LRRK2 inhibitor MLi-2 versus vehicle in lysosomes purified from VPS35 D620N mouse embryonic fibroblasts

Embryonic fibroblasts homozygous for the Parkinson's disease mutation D620N in the retromer subunit VPS35, which raises LRRK2 kinase activity, were treated with the selective LRRK2 inhibitor MLi-2 (100 nM for 48 hours) or with DMSO. Lysosomes were then immunopurified through the HA-tagged lysosomal membrane protein TMEM192. LRRK2 phosphorylates Rab GTPases, and phosphorylated Rab8 and Rab10 recruit effector proteins such as RILPL1.

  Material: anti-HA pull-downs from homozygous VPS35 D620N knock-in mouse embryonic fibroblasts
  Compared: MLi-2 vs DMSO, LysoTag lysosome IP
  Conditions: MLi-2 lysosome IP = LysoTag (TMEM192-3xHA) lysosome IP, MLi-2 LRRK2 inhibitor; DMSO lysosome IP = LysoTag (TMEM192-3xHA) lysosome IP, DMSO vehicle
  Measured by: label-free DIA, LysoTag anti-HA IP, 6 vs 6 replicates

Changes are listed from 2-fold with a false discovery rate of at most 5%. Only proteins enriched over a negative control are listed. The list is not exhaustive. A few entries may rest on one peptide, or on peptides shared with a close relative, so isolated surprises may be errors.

Of 7265 proteins compared, none was higher and 1 lower in “MLi-2 lysosome IP” than in “DMSO lysosome IP”.

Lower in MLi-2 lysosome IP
  Rilpl1 [Q9JJC6]  2.4×, 6/6 agree

RILPL1, an effector that binds LRRK2-phosphorylated Rab proteins, falls on lysosomes when LRRK2 is inhibited. This fits a model in which LRRK2 kinase activity recruits RILPL1 to the lysosome surface, where it can bind the membrane protein TMEM55B. The six replicates per group are technical repeats from one immortalized cell line, not independent biological samples.